MICAL3 ([F-actin]-monooxygenase MICAL3), Bos taurus [G3MWR8]

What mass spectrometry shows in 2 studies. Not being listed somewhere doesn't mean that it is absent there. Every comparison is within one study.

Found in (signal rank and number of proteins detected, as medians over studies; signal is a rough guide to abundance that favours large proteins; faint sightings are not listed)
* MDBK cells (Bos taurus with Caprine alphaherpesvirus 1) — #1900 of 3100 (1 study)
* MDBK cells — #1900 of 3100 (1 study)
* arcuate nucleus — #2200 of 4300 (1 study)